== Homo sapiens PCDHGB5 – Protocadherin gamma-B5 ==

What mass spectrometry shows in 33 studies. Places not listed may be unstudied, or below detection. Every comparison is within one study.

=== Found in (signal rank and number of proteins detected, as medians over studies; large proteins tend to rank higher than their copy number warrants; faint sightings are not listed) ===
  3D bone model  no. 1600 of 3300 (1 study)
  IMR-90 cells  no. 2600 of 7500 (1 study)
  foreskin fibroblasts  no. 3200 of 7200 (1 study)
  breast tumor  no. 2600 of 4100 (1 study)
  TIG-3 cells  no. 3600 of 6700 (1 study)
  dermal fibroblasts  no. 3600 of 5800 (4 studies, 3100 to 3700)
  HEK293 cells  no. 4300 of 8200 (2 studies, 3400 to 5200)
  dermal microvascular endothelial cells  no. 3900 of 6500 (1 study)
  head and neck squamous cell carcinoma tumor  no. 4700 of 9200 (1 study)
  Flp-In 293 cells  no. 4600 of 7700 (1 study)
  MRC-5 cells  no. 4100 of 5900 (1 study)
  N/TERT-1 keratinocytes  no. 4400 of 6900 (1 study)
  valve interstitial cells  no. 4800 of 7600 (1 study)
  Huh7 cells  no. 4700 of 7400 (1 study)
  EBC-1 cells  no. 4700 of 7100 (1 study)
  giant cell tumor of bone cells  no. 4700 of 7000 (1 study)

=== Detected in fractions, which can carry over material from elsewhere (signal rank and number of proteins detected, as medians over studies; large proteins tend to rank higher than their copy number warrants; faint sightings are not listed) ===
  ASC52telo cells, extracellular vesicles  no. 790 of 3700 (1 study)
  IMR-90 cells, insoluble fraction  no. 1200 of 7300 (1 study)
  glioblastoma cells, mitochondria-associated membranes  no. 1700 of 7500 (1 study)

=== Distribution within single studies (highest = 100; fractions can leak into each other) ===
  foreskin fibroblasts 100, induced pluripotent stem cells 15, embryoid bodies 13

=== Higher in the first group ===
  SARS-CoV-2 infection vs mock — primary human brain astrocytes cultured from healthy cortical tissue — 1.5x (n=3)
  1% O2 vs 20% O2 for 7 days — primary human coronary artery endothelial cells cultured for 7 days — 2.4x (n=5)
  10 mM FAC vs untreated — human Huh7 hepatoma cells — 2.6x (n=4)
  10 mM FAC with copper vs untreated — human Huh7 hepatoma cells — 2.3x (n=4)
  replicative senescent vs proliferative — NP-40-soluble fraction of human IMR90 lung fibroblasts — 1.9x (n=4)
  day 7 of neuronal induction vs undifferentiated iPSCs — human iPSC-derived cells carrying doxycycline-inducible NGN2, cultured feeder-free — 2.6x (n=3)
  day 14 of neuronal induction vs undifferentiated iPSCs — human iPSC-derived cells carrying doxycycline-inducible NGN2, cultured feeder-free — 3.7x (n=3)
  TGF-β1 (96 h) vs untreated — culture medium of human kidney PDGFRβ+ mesenchymal cells — 1.4x (n=3)

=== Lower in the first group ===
  HCMV infection (72 h) vs mock, in wild-type cells — human HFF-1 foreskin fibroblasts — quantified only in WT mock 72h (n=4)
  vaccinia virus 12 h vs 18 h mock — human HFFF-TERT fibroblasts — 1.8x (n=3)
  vaccinia virus 18 h vs 18 h mock — human HFFF-TERT fibroblasts — 1.9x (n=3)
  vaccinia virus infection (18 h) vs mock — human HFFF-TERT fibroblasts, cell-surface glycoprotein enrichment — 2.8x (n=2)
  SARS-CoV infection (24 h) vs mock — human Huh7 hepatoma cells — 2.2x (n=3)
  replicative senescent vs proliferative — NP-40-insoluble fraction of human IMR90 lung fibroblasts — quantified only in Proliferative (n=4)
  replicative senescent vs proliferative, both ATP-supplemented — NP-40-insoluble fraction of human IMR90 lung fibroblasts — 4x (n=4)
  replicative senescent vs proliferative — total lysate of human IMR90 lung fibroblasts — 5.2x (n=4)
  replicative senescent vs proliferative cells — human IMR90 lung fibroblasts — 1.7x (n=4)
  replicative senescence vs proliferative cells — human IMR90 lung fibroblasts — 1.6x (n=4)
  replicative senescence vs proliferative, both treated with 8 uM Bortezomib for 4 h — human IMR90 lung fibroblasts — 1.6x (n=4)
  iPSC 201B7 vs parental dermal fibroblasts — human induced pluripotent stem cells 201B7 vs human dermal fibroblasts HDF1388 in culture — quantified only in Fibroblasts (n=3)

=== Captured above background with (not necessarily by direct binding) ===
  wild-type envelope pull-down vs control pull-down — anti-FLAG pull-downs from human Huh7 cells expressing FLAG-tagged dengue virus envelope protein — quantified only in Huh7 WT E (n=3)
  E273T envelope pull-down vs control pull-down — anti-FLAG pull-downs from human Huh7 cells expressing FLAG-tagged dengue virus envelope protein — quantified only in Huh7 E273T (n=3)
  TYK2-TurboID vs TurboID-GFP-NES, no IFN-α2 — streptavidin pull-downs of biotinylated proteins from human MRC-5/hTERT lung fibroblasts expressing TurboID fusions — quantified only in TYK2 0 min (n=3)
  TYK2-TurboID vs TurboID-GFP-NES, both with IFN-α2 for 20 min — streptavidin pull-downs of biotinylated proteins from human MRC-5/hTERT lung fibroblasts expressing TurboID fusions — quantified only in TYK2 20 min (n=3)
  TYK2-TurboID vs TurboID-GFP-NES, both with IFN-α2 for 120 min — streptavidin pull-downs of biotinylated proteins from human MRC-5/hTERT lung fibroblasts expressing TurboID fusions — quantified only in TYK2 120 min (n=3)

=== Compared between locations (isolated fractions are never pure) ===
  fibroblasts vs iPSCs — Homo sapiens — 6.8x higher (n=3)